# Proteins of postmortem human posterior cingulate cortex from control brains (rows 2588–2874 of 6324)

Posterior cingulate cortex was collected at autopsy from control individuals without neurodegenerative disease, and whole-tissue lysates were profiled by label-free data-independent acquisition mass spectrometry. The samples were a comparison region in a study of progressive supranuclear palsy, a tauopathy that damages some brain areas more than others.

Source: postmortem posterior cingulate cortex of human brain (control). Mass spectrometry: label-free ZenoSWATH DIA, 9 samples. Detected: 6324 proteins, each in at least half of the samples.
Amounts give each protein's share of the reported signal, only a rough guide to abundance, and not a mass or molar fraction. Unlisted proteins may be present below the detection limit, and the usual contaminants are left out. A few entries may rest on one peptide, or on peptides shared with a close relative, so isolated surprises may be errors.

| gene name | accession | protein | share (ppm) |
| --- | --- | --- | --- |
| RIC8B | Q9NVN3 | Chaperone Ric-8B | 40 |
| SEZ6L | Q9BYH1 | Seizure 6-like protein | 40 |
| TMEM177 | Q53S58 | Transmembrane protein 177 | 40 |
| SLC27A1 | Q6PCB7 | Long-chain fatty acid transport protein 1 | 40 |
| CRABP1 | P29762 | Cellular retinoic acid-binding protein 1 | 40 |
| DES | P17661 | Desmin | 40 |
| STX17 | P56962 | Syntaxin-17 | 40 |
| TMX1 | Q9H3N1 | Thioredoxin-related transmembrane protein 1 | 40 |
| RAB3GAP1 | Q15042 | Rab3 GTPase-activating protein catalytic subunit | 40 |
| CNPY2 | Q9Y2B0 | Protein canopy homolog 2 | 40 |
| SPCS1 | Q9Y6A9 | Signal peptidase complex subunit 1 | 40 |
| THNSL1 | Q8IYQ7 | Threonine synthase-like 1 | 40 |
| COMMD2 | Q86X83 | COMM domain-containing protein 2 | 40 |
| WASF3 | Q9UPY6 | Actin-binding protein WASF3 | 40 |
| NIPSNAP3B | Q9BS92 | Protein NipSnap homolog 3B | 40 |
| SERPINI1 | Q99574 | Neuroserpin | 40 |
| CD55 | P08174 | Complement decay-accelerating factor | 40 |
| BZW1 | Q7L1Q6 | eIF5-mimic protein 2 | 40 |
| STAMBP | O95630 | STAM-binding protein | 40 |
| CPNE9 | Q8IYJ1 | Copine-9 | 40 |
| SH3BGRL3 | Q9H299 | SH3 domain-binding glutamic acid-rich-like protein 3 | 40 |
| TIAM2 | Q8IVF5 | Rho guanine nucleotide exchange factor TIAM2 | 40 |
| RETREG2 | Q8NC44 | Reticulophagy regulator 2 | 39 |
| PGAM2 | P15259 | Phosphoglycerate mutase 2 | 39 |
| USP15 | Q9Y4E8 | Ubiquitin carboxyl-terminal hydrolase 15 | 39 |
| ATP6V0C | P27449 | V-type proton ATPase 16 kDa proteolipid subunit c | 39 |
| COPZ1 | P61923 | Coatomer subunit zeta-1 | 39 |
| CLCC1 | Q96S66 | Chloride channel CLIC-like protein 1 | 39 |
| HECW2 | Q9P2P5 | E3 ubiquitin-protein ligase HECW2 | 39 |
| RMND1 | Q9NWS8 | Required for meiotic nuclear division protein 1 homolog | 39 |
| PEX11B | O96011 | Peroxisomal membrane protein 11B | 39 |
| SF3B3 | Q15393 | Splicing factor 3B subunit 3 | 39 |
| MYO1B | O43795 | Unconventional myosin-Ib | 39 |
| CERS2 | Q96G23 | Ceramide synthase 2 | 39 |
| BBOX1 | O75936 | Gamma-butyrobetaine dioxygenase | 39 |
| RTN4IP1 | Q8WWV3 | NAD(P)H oxidoreductase RTN4IP1, mitochondrial | 39 |
| ITCH | Q96J02 | E3 ubiquitin-protein ligase Itchy homolog | 39 |
| CP | P00450 | Ceruloplasmin | 39 |
| CCAR2 | Q8N163 | Cell cycle and apoptosis regulator protein 2 | 39 |
| MSRA | Q9UJ68 | Mitochondrial peptide methionine sulfoxide reductase | 39 |
| PISD | Q9UG56 | Phosphatidylserine decarboxylase proenzyme, mitochondrial | 39 |
| SNRPD3 | P62318 | Small nuclear ribonucleoprotein Sm D3 | 39 |
| STS | P08842 | Steryl-sulfatase | 39 |
| RER1 | O15258 | Protein RER1 | 39 |
| TTLL12 | Q14166 | Tubulin--tyrosine ligase-like protein 12 | 39 |
| TKFC | Q3LXA3 | Triokinase/FMN cyclase | 39 |
| EVI5L | Q96CN4 | EVI5-like protein | 39 |
| PITPNM3 | Q9BZ71 | Membrane-associated phosphatidylinositol transfer protein 3 | 39 |
| QARS1 | P47897 | Glutamine--tRNA ligase | 39 |
| DAAM2 | Q86T65 | Disheveled-associated activator of morphogenesis 2 | 39 |
| RPA2 | P15927 | Replication protein A 32 kDa subunit | 39 |
| TBCE | Q15813 | Tubulin-specific chaperone E | 39 |
| STX6 | O43752 | Syntaxin-6 | 39 |
| KANK3 | Q6NY19 | KN motif and ankyrin repeat domain-containing protein 3 | 39 |
| TUBGCP3 | Q96CW5 | Gamma-tubulin complex component 3 | 39 |
| STUM | Q69YW2 | Protein stum homolog | 39 |
| GCN1 | Q92616 | Stalled ribosome sensor GCN1 | 38 |
| TBC1D9B | Q66K14 | TBC1 domain family member 9B | 38 |
| UBAP2L | Q14157 | Ubiquitin-associated protein 2-like | 38 |
| GNG12 | Q9UBI6 | Guanine nucleotide-binding protein G(I)/G(S)/G(O) subunit gamma-12 | 38 |
| STRADA | Q7RTN6 | STE20-related kinase adapter protein alpha | 38 |
| CAPRIN1 | Q14444 | Caprin-1 | 38 |
| CEP170 | Q5SW79 | Centrosomal protein of 170 kDa | 38 |
| FNTA | P49354 | Protein farnesyltransferase/geranylgeranyltransferase type-1 subunit alpha | 38 |
| NUDT21 | O43809 | Cleavage and polyadenylation specificity factor subunit 5 | 38 |
| NRXN2 | Q9P2S2 | Neurexin-2 | 38 |
| UBE2V2 | Q15819 | Ubiquitin-conjugating enzyme E2 variant 2 | 38 |
| NT5C2 | P49902 | Cytosolic purine 5'-nucleotidase | 38 |
| DLGAP3 | O95886 | Disks large-associated protein 3 | 38 |
| CCDC127 | Q96BQ5 | Coiled-coil domain-containing protein 127 | 38 |
| RIMS1 | Q86UR5 | Regulating synaptic membrane exocytosis protein 1 | 38 |
| TOMM20 | Q15388 | Mitochondrial import receptor subunit TOM20 homolog | 38 |
| A1BG | P04217 | Alpha-1B-glycoprotein | 38 |
| WASHC5 | Q12768 | WASH complex subunit 5 | 38 |
| NEDD8 | Q15843 | Ubiquitin-like protein NEDD8 | 38 |
| CCDC22 | O60826 | Coiled-coil domain-containing protein 22 | 38 |
| HEXA | P06865 | Beta-hexosaminidase subunit alpha | 38 |
| CYSTM1 | Q9H1C7 | Cysteine-rich and transmembrane domain-containing protein 1 | 38 |
| EXOG | Q9Y2C4 | Nuclease EXOG, mitochondrial | 38 |
| LAMP5 | Q9UJQ1 | Lysosome-associated membrane glycoprotein 5 | 38 |
| GGA1 | Q9UJY5 | ADP-ribosylation factor-binding protein GGA1 | 38 |
| KPNA1 | P52294 | Importin subunit alpha-5 | 38 |
| ASMTL | O95671 | Probable bifunctional dTTP/UTP pyrophosphatase/methyltransferase protein | 38 |
| FMOD | Q06828 | Fibromodulin | 38 |
| SNRPB2 | P08579 | U2 small nuclear ribonucleoprotein B'' | 38 |
| CSNK1G1 | Q9HCP0 | Casein kinase I isoform gamma-1 | 38 |
| KIF13B | Q9NQT8 | Kinesin-like protein KIF13B | 38 |
| PREB | Q9HCU5 | Guanine nucleotide-exchange factor SEC12 | 38 |
| BNIP2 | Q12982 | BCL2/adenovirus E1B 19 kDa protein-interacting protein 2 | 38 |
| PLCXD3 | Q63HM9 | PI-PLC X domain-containing protein 3 | 38 |
| GRSF1 | Q12849 | G-rich sequence factor 1 | 38 |
| ACSS3 | Q9H6R3 | Acyl-CoA synthetase short-chain family member 3, mitochondrial | 38 |
| LTN1 | O94822 | E3 ubiquitin-protein ligase listerin | 38 |
| GUCY1A1 | Q02108 | Guanylate cyclase soluble subunit alpha-1 | 38 |
| GPRC5B | Q9NZH0 | G-protein coupled receptor family C group 5 member B | 38 |
| UBE4A | Q14139 | Ubiquitin conjugation factor E4 A | 37 |
| SNX17 | Q15036 | Sorting nexin-17 | 37 |
| PPP3CC | P48454 | Serine/threonine-protein phosphatase 2B catalytic subunit gamma isoform | 37 |
| GNPDA2 | Q8TDQ7 | Glucosamine-6-phosphate deaminase 2 | 37 |
| PSPH | P78330 | Phosphoserine phosphatase | 37 |
| SLC15A2 | Q16348 | Solute carrier family 15 member 2 | 37 |
| CACNA2D3 | Q8IZS8 | Voltage-dependent calcium channel subunit alpha-2/delta-3 | 37 |
| WDFY3 | Q8IZQ1 | WD repeat and FYVE domain-containing protein 3 | 37 |
| CEPT1 | Q9Y6K0 | Choline/ethanolaminephosphotransferase 1 | 37 |
| SEC23IP | Q9Y6Y8 | SEC23-interacting protein | 37 |
| VAMP7 | P51809 | Vesicle-associated membrane protein 7 | 37 |
| MYO6 | Q9UM54 | Unconventional myosin-VI | 37 |
| DHRS1 | Q96LJ7 | Dehydrogenase/reductase SDR family member 1 | 37 |
| ANP32A | P39687 | Acidic leucine-rich nuclear phosphoprotein 32 family member A | 37 |
| SPTB | P11277 | Spectrin beta chain, erythrocytic | 37 |
| ITGB8 | P26012 | Integrin beta-8 | 37 |
| DAAM1 | Q9Y4D1 | Disheveled-associated activator of morphogenesis 1 | 37 |
| HSF2BP | O75031 | Heat shock factor 2-binding protein | 37 |
| CBR4 | Q8N4T8 | 3-oxoacyl-[acyl-carrier-protein] reductase | 37 |
| TBXAS1 | P24557 | Thromboxane-A synthase | 37 |
| CACNA2D2 | Q9NY47 | Voltage-dependent calcium channel subunit alpha-2/delta-2 | 37 |
| PCDH7 | O60245 | Protocadherin-7 | 37 |
| FABP1 | P07148 | Fatty acid-binding protein, liver | 37 |
| ITGB2 | P05107 | Integrin beta-2 | 37 |
| PIK3R1 | P27986 | Phosphatidylinositol 3-kinase regulatory subunit alpha | 37 |
| TRMT1 | Q9NXH9 | tRNA (guanine(26)-N(2))-dimethyltransferase | 37 |
| LZIC | Q8WZA0 | Protein LZIC | 37 |
| EWSR1 | Q01844 | RNA-binding protein EWS | 37 |
| EEF1B2 | P24534 | Elongation factor 1-beta | 37 |
| KCNC2 | Q96PR1 | Voltage-gated potassium channel KCNC2 | 37 |
| EIF2B5 | Q13144 | Translation initiation factor eIF2B subunit epsilon | 37 |
| THAP4 | Q8WY91 | Peroxynitrite isomerase THAP4 | 37 |
| FXR1 | P51114 | RNA-binding protein FXR1 | 37 |
| UAP1L1 | Q3KQV9 | UDP-N-acetylhexosamine pyrophosphorylase-like protein 1 | 37 |
| ABHD11 | Q8NFV4 | sn-1-specific diacylglycerol lipase ABHD11 | 37 |
| EDIL3 | O43854 | EGF-like repeat and discoidin I-like domain-containing protein 3 | 37 |
| LGI4 | Q8N135 | Leucine-rich repeat LGI family member 4 | 37 |
| ERBB4 | Q15303 | Receptor tyrosine-protein kinase erbB-4 | 37 |
| CHN1 | P15882 | N-chimaerin | 36 |
| GBA1 | P04062 | Lysosomal acid glucosylceramidase | 36 |
| SNTB2 | Q13425 | Beta-2-syntrophin | 36 |
| NELL2 | Q99435 | Protein kinase C-binding protein NELL2 | 36 |
| AIDA | Q96BJ3 | Axin interactor, dorsalization-associated protein | 36 |
| SVOP | Q8N4V2 | Synaptic vesicle 2-related protein | 36 |
| LRRC20 | Q8TCA0 | Leucine-rich repeat-containing protein 20 | 36 |
| POMGNT2 | Q8NAT1 | Protein O-linked-mannose beta-1,4-N-acetylglucosaminyltransferase 2 | 36 |
| EIF3G | O75821 | Eukaryotic translation initiation factor 3 subunit G | 36 |
| ATE1 | O95260 | Arginyl-tRNA--protein transferase 1 | 36 |
| CAMK1 | Q14012 | Calcium/calmodulin-dependent protein kinase type 1 | 36 |
| SDSL | Q96GA7 | Serine dehydratase-like | 36 |
| DUT | P33316 | Deoxyuridine 5'-triphosphate nucleotidohydrolase, mitochondrial | 36 |
| PRUNE1 | Q86TP1 | Exopolyphosphatase PRUNE1 | 36 |
| MTFR1L | Q9H019 | Mitochondrial fission regulator 1-like | 36 |
| PLSCR4 | Q9NRQ2 | Phospholipid scramblase 4 | 36 |
| PNPT1 | Q8TCS8 | Polyribonucleotide nucleotidyltransferase 1, mitochondrial | 36 |
| CACNA1A | O00555 | Voltage-dependent P/Q-type calcium channel subunit alpha-1A | 36 |
| FAAH | O00519 | Fatty-acid amide hydrolase 1 | 36 |
| EIF2B1 | Q14232 | Translation initiation factor eIF2B subunit alpha | 36 |
| REEP2 | Q9BRK0 | Receptor expression-enhancing protein 2 | 36 |
| SEC24B | O95487 | Protein transport protein Sec24B | 36 |
| NEDD4L | Q96PU5 | E3 ubiquitin-protein ligase NEDD4-like | 36 |
| EFTUD2 | Q15029 | 116 kDa U5 small nuclear ribonucleoprotein component | 36 |
| ARHGEF12 | Q9NZN5 | Rho guanine nucleotide exchange factor 12 | 36 |
| PLA2G6 | O60733 | 85/88 kDa calcium-independent phospholipase A2 | 36 |
| PLEKHA6 | Q9Y2H5 | Pleckstrin homology domain-containing family A member 6 | 36 |
| DHCR7 | Q9UBM7 | 7-dehydrocholesterol reductase | 36 |
| LMO7 | Q8WWI1 | LIM domain only protein 7 | 36 |
| SHANK2 | Q9UPX8 | SH3 and multiple ankyrin repeat domains protein 2 | 36 |
| ACSL4 | O60488 | Long-chain-fatty-acid--CoA ligase 4 | 36 |
| FBLN2 | P98095 | Fibulin-2 | 36 |
| CPEB2 | Q7Z5Q1 | Cytoplasmic polyadenylation element-binding protein 2 | 36 |
| SSRP1 | Q08945 | FACT complex subunit SSRP1 | 36 |
| CPD | O75976 | Carboxypeptidase D | 36 |
| CSTB | P04080 | Cystatin-B | 36 |
| ARHGAP5 | Q13017 | Rho GTPase-activating protein 5 | 36 |
| HDAC6 | Q9UBN7 | Protein deacetylase HDAC6 | 36 |
| PTPN9 | P43378 | Tyrosine-protein phosphatase non-receptor type 9 | 36 |
| CCDC136 | Q96JN2 | Coiled-coil domain-containing protein 136 | 36 |
| SUGP2 | Q8IX01 | SURP and G-patch domain-containing protein 2 | 35 |
| GRIN2B | Q13224 | Glutamate receptor ionotropic, NMDA 2B | 35 |
| GOLGA3 | Q08378 | Golgin subfamily A member 3 | 35 |
| BTF3L4 | Q96K17 | Transcription factor BTF3 homolog 4 | 35 |
| YES1 | P07947 | Tyrosine-protein kinase Yes | 35 |
| ARFGAP2 | Q8N6H7 | ADP-ribosylation factor GTPase-activating protein 2 | 35 |
| PDLIM5 | Q96HC4 | PDZ and LIM domain protein 5 | 35 |
| FCGBP | Q9Y6R7 | IgGFc-binding protein | 35 |
| EIF3M | Q7L2H7 | Eukaryotic translation initiation factor 3 subunit M | 35 |
| ACSL1 | P33121 | Long-chain-fatty-acid--CoA ligase 1 | 35 |
| RALY | Q9UKM9 | RNA-binding protein Raly | 35 |
| STAM2 | O75886 | Signal transducing adapter molecule 2 | 35 |
| SQOR | Q9Y6N5 | Sulfide:quinone oxidoreductase, mitochondrial | 35 |
| S100A1 | P23297 | Protein S100-A1 | 35 |
| PRPS2 | P11908 | Ribose-phosphate pyrophosphokinase 2 | 35 |
| NCOA7 | Q8NI08 | Nuclear receptor coactivator 7 | 35 |
| PTPRN2 | Q92932 | Receptor-type tyrosine-protein phosphatase N2 | 35 |
| SCYL1 | Q96KG9 | N-terminal kinase-like protein | 35 |
| CFB | P00751 | Complement factor B | 35 |
| SESTD1 | Q86VW0 | SEC14 domain and spectrin repeat-containing protein 1 | 35 |
| RTL8A | Q9BWD3 | Retrotransposon Gag-like protein 8A | 35 |
| TACO1 | Q9BSH4 | Translational activator of cytochrome c oxidase 1 | 35 |
| CARS2 | Q9HA77 | Probable cysteine--tRNA ligase, mitochondrial | 35 |
| TSC2 | P49815 | Tuberin | 35 |
| LMNB1 | P20700 | Lamin-B1 | 35 |
| TM7SF2 | O76062 | Delta(14)-sterol reductase TM7SF2 | 35 |
| GABRB3 | P28472 | Gamma-aminobutyric acid receptor subunit beta-3 | 35 |
| CACNG8 | Q8WXS5 | Voltage-dependent calcium channel gamma-8 subunit | 35 |
| ABCB7 | O75027 | Iron-sulfur clusters transporter ABCB7, mitochondrial | 35 |
| TAOK1 | Q7L7X3 | Serine/threonine-protein kinase TAO1 | 35 |
| TMEM245 | Q9H330 | Transmembrane protein 245 | 35 |
| DCTN5 | Q9BTE1 | Dynactin subunit 5 | 35 |
| SLC25A18 | Q9H1K4 | Mitochondrial glutamate carrier 2 | 35 |
| CSNK1D | P48730 | Casein kinase I isoform delta | 35 |
| RALGAPB | Q86X10 | Ral GTPase-activating protein subunit beta | 35 |
| DDHD2 | O94830 | Triacylglycerol hydrolase DDHD2 | 35 |
| SYNM | O15061 | Synemin | 35 |
| ITIH4 | Q14624 | Inter-alpha-trypsin inhibitor heavy chain H4 | 35 |
| CCDC92 | Q53HC0 | Coiled-coil domain-containing protein 92 | 35 |
| XPOT | O43592 | Exportin-T | 35 |
| SEZ6L2 | Q6UXD5 | Seizure 6-like protein 2 | 35 |
| STAT3 | P40763 | Signal transducer and activator of transcription 3 | 35 |
| UBLCP1 | Q8WVY7 | Ubiquitin-like domain-containing CTD phosphatase 1 | 35 |
| PACS2 | Q86VP3 | Phosphofurin acidic cluster sorting protein 2 | 35 |
| KYAT1 | Q16773 | Kynurenine--oxoglutarate transaminase 1 | 35 |
| TMEM106B | Q9NUM4 | Transmembrane protein 106B | 35 |
| RBM17 | Q96I25 | Splicing factor 45 | 35 |
| RRBP1 | Q9P2E9 | Ribosome-binding protein 1 | 35 |
| MLYCD | O95822 | Malonyl-CoA decarboxylase, mitochondrial | 35 |
| NPC1 | O15118 | NPC intracellular cholesterol transporter 1 | 35 |
| BCR | P11274 | Breakpoint cluster region protein | 35 |
| YARS2 | Q9Y2Z4 | Tyrosine--tRNA ligase, mitochondrial | 35 |
| LMBRD2 | Q68DH5 | G-protein coupled receptor-associated protein LMBRD2 | 35 |
| SZT2 | Q5T011 | KICSTOR complex protein SZT2 | 35 |
| PDE6D | O43924 | Retinal rod rhodopsin-sensitive cGMP 3',5'-cyclic phosphodiesterase subunit delta | 35 |
| CHI3L1 | P36222 | Chitinase-3-like protein 1 | 34 |
| SRP54 | P61011 | Signal recognition particle subunit SRP54 | 34 |
| PHYHD1 | Q5SRE7 | Phytanoyl-CoA dioxygenase domain-containing protein 1 | 34 |
| CSK | P41240 | Tyrosine-protein kinase CSK | 34 |
| KIFBP | Q96EK5 | KIF-binding protein | 34 |
| TRIO | O75962 | Triple functional domain protein | 34 |
| DFFA | O00273 | DNA fragmentation factor subunit alpha | 34 |
| SEC61A1 | P61619 | Protein transport protein Sec61 subunit alpha isoform 1 | 34 |
| ATP13A1 | Q9HD20 | Endoplasmic reticulum transmembrane helix translocase | 34 |
| PTDSS2 | Q9BVG9 | Phosphatidylserine synthase 2 | 34 |
| PPM1B | O75688 | Protein phosphatase 1B | 34 |
| ACIN1 | Q9UKV3 | Apoptotic chromatin condensation inducer in the nucleus | 34 |
| MRTFB | Q9ULH7 | Myocardin-related transcription factor B | 34 |
| SLC22A23 | A1A5C7 | Solute carrier family 22 member 23 | 34 |
| MPDU1 | O75352 | Mannose-P-dolichol utilization defect 1 protein | 34 |
| ADO | Q96SZ5 | 2-aminoethanethiol dioxygenase | 34 |
| CFH | P08603 | Complement factor H | 34 |
| AP3M1 | Q9Y2T2 | AP-3 complex subunit mu-1 | 34 |
| GYS1 | P13807 | Glycogen [starch] synthase, muscle | 34 |
| GRIA4 | P48058 | Glutamate receptor 4 | 34 |
| GLS2 | Q9UI32 | Glutaminase liver isoform, mitochondrial | 34 |
| FMR1 | Q06787 | Fragile X messenger ribonucleoprotein 1 | 34 |
| IGHV3-74 | A0A0B4J1X5 | Immunoglobulin heavy variable 3-74 | 34 |
| UCHL3 | P15374 | Ubiquitin carboxyl-terminal hydrolase isozyme L3 | 34 |
| PPP2R2D | Q66LE6 | Serine/threonine-protein phosphatase 2A 55 kDa regulatory subunit B delta isoform | 34 |
| ARHGAP21 | Q5T5U3 | Rho GTPase-activating protein 21 | 34 |
| DHX15 | O43143 | ATP-dependent RNA helicase DHX15 | 34 |
| CLTA | P09496 | Clathrin light chain A | 34 |
| FNBP1 | Q96RU3 | Formin-binding protein 1 | 34 |
| ARL1 | P40616 | ADP-ribosylation factor-like protein 1 | 34 |
| Mgu | P10746 | Uroporphyrinogen-III synthase | 34 |
| CTPS2 | Q9NRF8 | CTP synthase 2 | 34 |
| PLBD2 | Q8NHP8 | Putative phospholipase B-like 2 | 34 |
| SMARCC2 | Q8TAQ2 | SWI/SNF complex subunit SMARCC2 | 34 |
| CDC42EP4 | Q9H3Q1 | Cdc42 effector protein 4 | 34 |
| GMDS | O60547 | GDP-mannose 4,6 dehydratase | 34 |
| RIMS3 | Q9UJD0 | Regulating synaptic membrane exocytosis protein 3 | 34 |
| IFNGR1 | P15260 | Interferon gamma receptor 1 | 34 |
| ARHGAP32 | A7KAX9 | Rho GTPase-activating protein 32 | 34 |
| PRCP | P42785 | Lysosomal Pro-X carboxypeptidase | 34 |
| GRID1 | Q9ULK0 | Glutamate receptor ionotropic, delta-1 | 34 |
| VBP1 | P61758 | Prefoldin subunit 3 | 34 |
| OLFM3 | Q96PB7 | Noelin-3 | 33 |
| SCN9A | Q15858 | Sodium channel protein type 9 subunit alpha | 33 |
| AHSG | P02765 | Alpha-2-HS-glycoprotein | 33 |
| EPS15 | P42566 | Epidermal growth factor receptor substrate 15 | 33 |
| TRAPPC6B | Q86SZ2 | Trafficking protein particle complex subunit 6B | 33 |
| ABCB8 | Q9NUT2 | Mitochondrial potassium channel ATP-binding subunit | 33 |
| AP1S2 | P56377 | AP-1 complex subunit sigma-2 | 33 |
| LDHD | Q86WU2 | Probable D-lactate dehydrogenase, mitochondrial | 33 |
| MECP2 | P51608 | Methyl-CpG-binding protein 2 | 33 |
| EXOC6B | Q9Y2D4 | Exocyst complex component 6B | 33 |
| AKAP5 | P24588 | A-kinase anchor protein 5 | 33 |
| RPA1 | P27694 | Replication protein A 70 kDa DNA-binding subunit | 33 |
| DTX3 | Q8N9I9 | Probable E3 ubiquitin-protein ligase DTX3 | 33 |
| PRKAG2 | Q9UGJ0 | 5'-AMP-activated protein kinase subunit gamma-2 | 33 |
| STRIP1 | Q5VSL9 | Striatin-interacting protein 1 | 33 |
| DENND4B | O75064 | DENN domain-containing protein 4B | 33 |
| RLBP1 | P12271 | Retinaldehyde-binding protein 1 | 33 |